**DExH-box ATP-dependent RNA helicase DExH11 (SKI2) in Arabidopsis thaliana [F4JAA5]**

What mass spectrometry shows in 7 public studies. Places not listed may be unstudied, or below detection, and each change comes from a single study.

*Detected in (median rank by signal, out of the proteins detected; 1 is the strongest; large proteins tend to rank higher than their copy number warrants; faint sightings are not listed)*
root; #2600 of 7100 (2 studies, 970 to 4100)
seedling; #3100 of 5400 (2 studies, 2900 to 3400)
seed; #5000 of 7800 (1 study)
whole plant; #6900 of 10000 (1 study)

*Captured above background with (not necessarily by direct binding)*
streptavidin pull-downs from roots of Arabidopsis thaliana seedlings fed biotin | CASP1-TurboID vs plasma membrane TurboID (SYP122) | 6.9x (n=3)